Homo sapiens PHLDA3 (Pleckstrin homology-like domain family A member 3) [Q9Y5J5]

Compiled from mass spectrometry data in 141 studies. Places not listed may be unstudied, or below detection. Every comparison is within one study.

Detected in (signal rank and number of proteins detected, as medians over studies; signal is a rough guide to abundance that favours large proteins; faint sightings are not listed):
- mesangial cells  rank 1100 of 6800 (1 study)
- bronchoalveolar lavage fluid  rank 1200 of 4600 (1 study)
- A431 cells  rank 2200 of 7900 (3 studies, 1800 to 2800)
- dermal fibroblasts  rank 2200 of 7200 (2 studies, 1900 to 2600)
- skin fibroblasts  rank 2100 of 5700 (3 studies, 1700 to 2500)
- MDA-MB-468 cells  rank 2100 of 5600 (1 study)
- foreskin fibroblasts  rank 2600 of 7200 (1 study)
- head and neck squamous cell carcinoma tumor  rank 3100 of 9200 (1 study)
- MD55A3 cells  rank 2900 of 7700 (1 study)
- keratinocytes  rank 2200 of 4000 (2 studies, 1800 to 2500)
- IMR-90 cells  rank 3000 of 7500 (1 study)
- white matter  rank 2400 of 4700 (2 studies, 1500 to 3300)
- cultured adipocytes  rank 2700 of 6000 (1 study)
- SK-N-BE(2) cells  rank 3200 of 7600 (1 study)
- synovial membrane  rank 3100 of 7000 (1 study)
- glioblastoma  rank 3100 of 6200 (2 studies, 1500 to 4600)
- MCF10A cells  rank 3100 of 6300 (3 studies, 2500 to 5000)
- skin  rank 2800 of 5200 (1 study)
- aortic valve  rank 2600 of 3800 (1 study)
- microglia  rank 3600 of 7200 (1 study)
- trophectoderm-like cells  rank 3900 of 8600 (1 study)
- HFF-1 cells  rank 3500 of 6500 (2 studies, 2600 to 4300)
- hippocampus  rank 2800 of 4100 (1 study)
- cultured breast cell line  rank 3600 of 6900 (1 study)
- NCI-H292 cells  rank 3400 of 6000 (1 study)
- MRC-5 cells (Homo sapiens with Simian adenovirus Y25 with Severe acute respiratory syndrome coronavirus 2)  rank 3400 of 5900 (1 study)
- A-498 cells  rank 3800 of 7400 (1 study)
- brainstem  rank 2800 of 4000 (1 study)
- melanoma  rank 3800 of 7300 (3 studies, 3000 to 4200)
- A549 cells  rank 3900 of 7700 (4 studies, 3500 to 4300)
- HT-1080 cells  rank 3700 of 6900 (2 studies, 3000 to 4500)
- skin organoid epidermis  rank 3800 of 7100 (1 study)
- HaCaT cells  rank 3200 of 4900 (4 studies, 1600 to 5300)
- A375 cells  rank 3600 of 6100 (3 studies, 3000 to 5100)
- U2OS cells  rank 4500 of 9300 (2 studies, 3900 to 5000)
- MRC-5 cells  rank 3600 of 5900 (1 study)
- HFFF-TERT fibroblasts  rank 3800 of 6400 (2 studies, 3600 to 3900)
- ARPE-19 cells  rank 3800 of 6600 (2 studies, 2600 to 5100)
- craniopharyngioma  rank 3500 of 5300 (1 study)
- HFFF-TERT fibroblasts (Homo sapiens with human cytomegalovirus)  rank 3700 of 5800 (1 study)
- SH-SY5Y cells  rank 4500 of 8400 (1 study)
- HaCaT cells (Homo sapiens with Human alphaherpesvirus 1)  rank 3700 of 5800 (1 study)
- SW480 cells  rank 4600 of 8800 (2 studies, 3900 to 5400)
- skin tumor  rank 4100 of 6500 (1 study)
- VL-17A cells  rank 4000 of 6100 (1 study)
- HCT116 cells  rank 5200 of 9900 (2 studies, 4800 to 5500)
- MCF-7 cells  rank 4500 of 7400 (5 studies, 3200 to 5900)
- thoracic aorta  rank 4300 of 6800 (1 study)
- Jurkat cells  rank 4600 of 7500 (1 study)
- esophagus  rank 4100 of 6000 (1 study)
- WM239A cells  rank 4500 of 7100 (1 study)
- SK-MEL-2 cells  rank 4800 of 8000 (1 study)
- synovial fibroblasts  rank 4100 of 6000 (1 study)
- urothelial cells  rank 4800 of 7500 (1 study)
- SK-MEL-147 cells  rank 5000 of 8000 (1 study)
- NCI-H1568 cells  rank 4800 of 7200 (1 study)
- prefrontal cortex  rank 5300 of 8500 (1 study)
- LPS141 cells  rank 5300 of 8200 (1 study)
- KYSE-270 cells  rank 5300 of 8300 (1 study)
- urothelial cells (Homo sapiens with BK polyomavirus)  rank 5000 of 7500 (1 study)
- kidney tubular epithelial cells  rank 5600 of 9200 (1 study)
- Flp-In 293 cells  rank 5300 of 7700 (1 study)
- HepG2 cells  rank 5500 of 8200 (3 studies, 5100 to 6400)
- embryoid bodies  rank 6000 of 9000 (1 study)
- embryonic stem cells  rank 6100 of 9000 (1 study)
- iPSC-derived dopaminergic neurons  rank 6100 of 8800 (1 study)
- T-REx-293 cells  rank 6200 of 8900 (1 study)
- SK-MEL-28 cells  rank 7200 of 11000 (1 study)
- 1321N1 cells  rank 7400 of 11000 (1 study)

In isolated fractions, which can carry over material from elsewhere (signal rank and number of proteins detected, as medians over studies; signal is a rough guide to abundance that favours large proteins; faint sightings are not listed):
- cingulate gyrus, sarkosyl-insoluble fraction  rank 240 of 1100 (1 study)
- brain white matter, myelin  rank 540 of 4600 (1 study)
- ARPE-19 cells, early endosomes  rank 580 of 2600 (1 study)
- angular gyrus, sarkosyl-insoluble fraction  rank 1100 of 7500 (1 study)
- IMR-90 cells, insoluble fraction  rank 1200 of 7300 (1 study)
- ARPE-19 cells, late endosomes  rank 720 of 2400 (1 study)
- glioblastoma cells, mitochondria-associated membranes  rank 2000 of 7500 (1 study)

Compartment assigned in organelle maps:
- cytosol, including cytoskeleton  HCC827 cells, NCI-H322 cells, U251 cells
- plasma membrane (UniProt gives cytoplasm and membrane)  HEK293 cells, A549 cells

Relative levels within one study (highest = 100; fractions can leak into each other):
- upper aerodigestive tract cancer cell lines 100, esophagus cancer cell lines 96, kidney cancer cell lines 93, urinary tract cancer cells 93, down to haematopoietic and lymphoid cancer cell lines 15
- HCC1954 cells 100, MCF7 cells 93, HCC70 cells 87, HCC1937 cells 72, down to HCC1569 cells 41
- foreskin fibroblasts 100, induced pluripotent stem cells 23, embryoid bodies 22
- foreskin fibroblasts 100, embryoid bodies 39, embryonic stem cells 35
- foreskin fibroblasts 100, embryonic stem cells 62, embryoid bodies 55
- CCRF-SB cells 100, TALL-104 cells 82, COG-LL-332h cells 78, COG-LL-402h cells 67, down to NALL-1 cells 20
- A431 cells 100, MCF7 cells 36, SK-MEL-2 cells 32, SK-MEL-147 cells 26, down to NCI-H1975 cells 3

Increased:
- human 1BR3-hTERT immortalized fibroblasts; 6 Gy irradiation (48 h) vs untreated, in PBRM1 knockout cells: 2.4x (n=2)
- human A375 melanoma cells; riboflavin-deficient vs 1 µM riboflavin medium, 96 h: 2.2x (n=5)
- human A375 melanoma cells; riboflavin-deficient vs 1 µM riboflavin medium, 144 h: 4.4x (n=5)
- human A549 cells; NS1 G184R vs NS1 G184 virus (dsRNA-binding mutant, F103/M106 background): quantified only in dsRBD mutant FM G184R (n=6)
- human A549 lung adenocarcinoma cells; bleomycin (60 ug/mL, 72 h) vs DMSO control: 3.6x (n=5)
- human A549-ACE2 cells; tubercidin vs DMSO, SARS-CoV infected: 7.5x (n=4)
- human A549-ACE2 cells; tubercidin vs DMSO, SARS-CoV-2 infected: 5.2x (n=4)
- primary B cells isolated from human peripheral blood and cultured; EBV infection (2 days) vs uninfected: 11x (n=3)
- primary B cells isolated from human peripheral blood and cultured; EBV infection (4 days) vs uninfected: 14x (n=3)
- primary B cells isolated from human peripheral blood and cultured; EBV infection (7 days) vs uninfected: 20x (n=3)
- primary B cells isolated from human peripheral blood and cultured; EBV infection (14 days) vs uninfected: 19x (n=3)
- primary B cells isolated from human peripheral blood and cultured; EBV infection (28 days) vs uninfected: 24x (n=3)
- primary normal human bronchial epithelial cells (NHBE) grown in culture; DZNep vs vehicle, SARS-CoV infected: 1.8x (n=6)
- cultured human cells; covalent PIN1 inhibitor CL41 vs DMSO: 2x (n=2)
- cultured human cells; covalent PIN1 inhibitor CL71 vs DMSO: 1.9x (n=2)
- adipocytes differentiated in culture from stromal vascular fraction cells of human subcutaneous adipose tissue; rosiglitazone vs solvent control: 2.1x (n=7)
- human HCT116 cells with auxin-inducible degron-tagged UPF1; auxin-induced UPF1 depletion (12 h) vs DMSO: 2.7x (n=3)
- immature hepatocytes (day 16 of differentiation) derived from human embryonic stem cells; HNF4A DNA-binding domain deletion vs wild type, at day 16: quantified only in Day 16 DBD mutant (n=4)
- human HFFF-TERT fibroblasts; MG132 (from 2 h after infection) vs no MG132, in vaccinia virus infection at 12 h: 2.2x (n=3)
- human HT29 colorectal cancer cells; PHD2 and GSTP1 double knockout vs control: 2.3x (n=3)
- proliferative early-passage human IMR90 lung fibroblasts; Inflachromene (5 days) vs untreated: 3.2x (n=3)
- proliferative early-passage human IMR90 lung fibroblasts; DMAG-17 (3 days) vs untreated: 2.6x (n=3)
- proliferative early-passage human IMR90 lung fibroblasts; hydrogen peroxide (2 h, lysed 24 h later) vs untreated: 1.9x (n=3)
- human induced pluripotent stem cells differentiated into keratinocytes in culture; day 17 of differentiation vs day 0: 1.8x (n=5)
- human Ff-I01 iPSCs differentiated into hepatocyte-like cells in 2D culture; day 4 of differentiation vs day 0 iPSCs: 3.4x (n=2)
- human Ff-I01 iPSCs differentiated into hepatocyte-like cells in 2D culture; day 7 of differentiation vs day 0 iPSCs: 9.3x (n=3)
- human Ff-I01 iPSCs differentiated into hepatocyte-like cells in 2D culture; day 9 of differentiation vs day 0 iPSCs: 7.8x (n=3)
- human Ff-I01 iPSCs differentiated into hepatocyte-like cells in 2D culture; day 11 of differentiation vs day 0 iPSCs: 3.4x (n=3); this study has 2 more such comparisons
- human K029A melanoma cells; chronic BRAF-inhibitor resistant vs parental, both DMSO-treated: 1.3x (n=3)
- immortalized human KM155C25 skeletal muscle satellite cells; differentiation day 1 (24 h) vs proliferating myoblasts (day -1): 1.8x (n=3)
- immortalized human KM155C25 skeletal muscle satellite cells; differentiation day 2 (48 h) vs proliferating myoblasts (day -1): 2.3x (n=3)
- immortalized human KM155C25 skeletal muscle satellite cells; differentiation day 3 (72 h) vs proliferating myoblasts (day -1): 2.4x (n=3)
- immortalized human KM155C25 skeletal muscle satellite cells; differentiation day 4 (96 h) vs proliferating myoblasts (day -1): 2.4x (n=3)
- human MCF7 breast cancer cells; STARD7 shRNA knockdown vs control shRNA: 2x (n=3)
- human MCF7 breast cancer cells; long-term estrogen-deprived (LTED) vs parental, both serum-starved and unstimulated: 3.5x (n=3)
- human MCF7 breast cancer cells; long-term estrogen-deprived (LTED) cells in their own estrogen-free medium vs parental cells in normal medium: 2x (n=3)
- human MCF7 breast cancer cells; long-term estrogen deprivation vs parental regular medium: 1.9x (n=3)
- human MDA-MB-231 triple-negative breast cancer cells; cisplatin-resistant vs cisplatin-sensitive: 1.9x (n=3)
- human MDA-MB-231 triple-negative breast cancer cells; cisplatin-resistant vs cisplatin-sensitive: 1.8x (n=3)
- WHO grade I meningioma tumour tissue from patients; formalin-fixed paraffin-embedded vs fresh frozen preservation: 3x (n=8)
- human ReNcell neural stem cells differentiated into neurons; day 8 vs day 0 of neuronal induction, 2D culture: 1.8x (n=2)
- human ReNcell neural stem cells differentiated into neurons; day 18 vs day 0 of neuronal induction, 2D culture: 2.3x (n=2)
- human ReNcell neural stem cells differentiated into neurons; day 8 vs day 0 of neuronal induction, 3D culture: 3.2x (n=2)
- human ReNcell neural stem cells differentiated into neurons; day 18 vs day 0 of neuronal induction, 3D culture: 2.8x (n=2)
- human SH-SY5Y neuroblastoma cells; retinoic acid in 10% FBS for 6 days vs undifferentiated: quantified only in high RA d6 (n=3)
- human SH-SY5Y neuroblastoma cells; retinoic acid then retinoic acid plus TPA in 10% FBS for 6 days vs undifferentiated: quantified only in high RA/TPA d6 (n=3)
- human SW1222 colorectal cancer cells; hypoxia vs normoxia, both at pH 6.4: 3.8x (n=3)
- human SW1222 colorectal cancer cells; acidic pH 6.4 vs pH 7.4, both in hypoxia: 2.9x (n=3)
- human U2OS osteosarcoma cells; Nutlin-3a (24 h) vs DMSO, in parental cells: 4.1x (n=10)
- human U2OS osteosarcoma cells; Nutlin-3a (24 h) vs DMSO, in RFX7 knock-out cells: 2.1x (n=10)
- primary human umbilical vein endothelial cells (HUVEC); 1 mM glyoxal (48 h) vs untreated: 2.4x (n=4)
- human WI-38 fibroblast cells; aging vs control: 1.6x

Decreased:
- human 22Rv1 prostate cancer cells vs human RWPE-1 benign prostate epithelial cells; 22Rv1 prostate cancer cells vs benign RWPE-1 cells, both in MEM: 4.5x (n=3)
- human A549 lung epithelial cells; A. baumannii outer membrane vesicles (100 μg/ml, 3 h) vs PBS: 1.5x (n=5)
- human A549-ACE2 cells; SARS-CoV-2 infection (24 h) vs uninfected: 1.5x (n=2)
- surgically resected breast tissue from patients with triple-negative breast cancer; triple-negative breast tumor vs matched adjacent non-tumor tissue: 2.3x (n=9)
- normal human dermal fibroblasts cultured in vitro; conversion into adipocyte-like cells vs non-converted fibroblasts: 4.6x (n=6)
- human HCT-116 colon cancer cells; CB039 (24 h) vs DMSO: 2x (n=4)
- human HepG2 hepatoma cells; diclofenac plus interleukin-6 vs interleukin-6 alone: 2.5x (n=3)
- human HepG2 hepatoma cells; diclofenac vs DMSO vehicle: 2x (n=3)
- human HFFF-TERT fibroblasts; vaccinia virus 12 h vs 18 h mock: 2x (n=3)
- human HFFF-TERT fibroblasts; vaccinia virus 18 h vs 18 h mock: 2x (n=3)
- human HFFF-TERT telomerase-immortalised foreskin fibroblasts; MVA infection (8 h) vs mock-infected: 1.7x (n=2)
- human HFFF-TERT telomerase-immortalised foreskin fibroblasts; MVA infection (12 h) vs mock-infected: 2.2x (n=2)
- human HFFF-TERT telomerase-immortalised foreskin fibroblasts; MVA infection (18 h) vs mock-infected: 2x (n=2)
- human HFFF-TERT telomerase-immortalised foreskin fibroblasts; MVA infection with cytosine arabinoside (18 h) vs mock-infected: 2.2x (n=2)
- human induced pluripotent stem cells 201B7 vs human dermal fibroblasts HDF1388 in culture; iPSC 201B7 vs parental dermal fibroblasts: 13x (n=3)
- small extracellular vesicles from the supernatant of human iPSC-derived astrocytes; JC polyomavirus infection (day 14) vs mock infection: 2x (n=4)
- small extracellular vesicles from the supernatant of human iPSC-derived astrocytes; JC polyomavirus infection (day 21) vs mock infection: 2.5x (n=4)
- small extracellular vesicles from the supernatant of human iPSC-derived astrocytes; JC polyomavirus infection (day 28) vs mock infection: 3.2x (n=4)
- human JMSU1 bladder cancer cells; erdafitinib-resistant vs parental: quantified only in parental (n=3)
- human K029A melanoma cells; pitavastatin plus GGPP vs pitavastatin alone, in BRAF-inhibitor resistant cells: 1.3x (n=3)
- human LNCaP prostate cancer cells vs human RWPE-1 benign prostate epithelial cells; LNCaP prostate cancer cells vs benign RWPE-1 cells, both in MEM: 2.3x (n=3)
- human LNCaP cells grown in charcoal-stripped serum medium; 10 nM R1881 vs ethanol vehicle: 2x (n=3)
- early-stage non-small cell lung cancer tumours; large cell neuroendocrine carcinoma vs adenocarcinoma: 1.6x (n=10)
- human LX2 hepatic stellate cells; A-83-01 vs no inhibitor, both with TGFb: 1.8x (n=3)
- human LX2 hepatic stellate cells; 25% cell-free amniotic fluid vs none, both with TGFb: 1.7x (n=3)
- human MCF10A cells; TGF-β1 (10 days) vs untreated: 1.3x (n=2)
- human MDA-MB-231 triple-negative breast cancer cells; TR-57 (150 nM, 48 h) vs DMSO vehicle: 1.7x (n=11)
- human NCI-H1944 lung adenocarcinoma cells; IFN-γ (24 h) vs no IFN-γ, both with negative control siRNA: 1.3x (n=3)
- human NCI-H1944 lung adenocarcinoma cells; IFN-γ (24 h) vs no IFN-γ, both with PTP4A1 siRNA: 1.4x (n=3)
- human OMM2.5 uveal melanoma cells expressing Cas9 with a doxycycline-inducible CDS2 sgRNA; doxycycline-induced CDS2 knockout vs DMSO vehicle: 1.5x (n=3)
- human PC3 prostate cancer cells vs human RWPE-1 benign prostate epithelial cells; PC3 prostate cancer cells vs benign RWPE-1 cells, both in MEM: 4.1x (n=3)
- in vitro differentiated human SGBS adipocytes; 10 µM TBBPA vs DMSO (8 days): 2.4x (n=4)
- human SKOV3-IP1 ovarian cancer cells; 500 nM decitabine vs untreated: 2.2x (n=3)
- PMA-differentiated human THP-1 macrophages; MVA infection (12 h) vs mock-infected (12 h): 2.2x (n=2)
- PMA-differentiated human THP-1 macrophages; MVA infection with cytosine arabinoside (12 h) vs mock-infected (12 h): 2.1x (n=2)
- human UM-Chor1 chordoma cells expressing Cas9; TBXT-inhibiting DARPin D4 vs control DARPin E3_5, both with IGFBP3 knockout: 1.8x (n=3)
- laser-microdissected formalin-fixed post-mortem human brain tissue; MS chronic inactive lesion vs control white matter: quantified only in control white matter (n=3)

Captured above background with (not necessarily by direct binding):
- anti-HA pull-downs from human A375 melanoma cells; HA-EDEM2 pull-down vs empty vector pull-down: 12x (n=3)

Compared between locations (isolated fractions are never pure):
- Homo sapiens; primary adipocytes vs stromal vascular fraction: 4x higher (n=7)
- Homo sapiens; fibroblasts vs iPSCs: 4.2x higher (n=3)
- Homo sapiens; foreskin fibroblasts vs H9 embryonic stem cells: 2.8x higher (n=3)
- Homo sapiens; foreskin fibroblasts vs HS980 embryonic stem cells: 1.6x higher (n=3)
- Homo sapiens trophectoderm stem cells; extracellular vesicles vs whole cell lysate: quantified only in EVs (n=6)

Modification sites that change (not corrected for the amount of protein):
- S119 phosphorylation (Q9Y5J5): human ACHN kidney cancer cells with RICTOR shRNA vs human ACHN kidney cancer cells with scrambled shRNA; RICTOR shRNA vs scrambled shRNA, both not irradiated: 1.6x lower (n=4)
- S119 phosphorylation (Q9Y5J5): human HaCaT cells; 10% serum (10 min) vs untreated: 2x higher (n=4)
- S119 phosphorylation (Q9Y5J5): human ML-1 cells; 10% serum (10 min) vs untreated: 2x higher (n=4)
- S119 phosphorylation (Q9Y5J5): human SW-480 colorectal adenocarcinoma cells; LB-100 (4 µM, 12 h) vs untreated: 2.8x higher (n=4)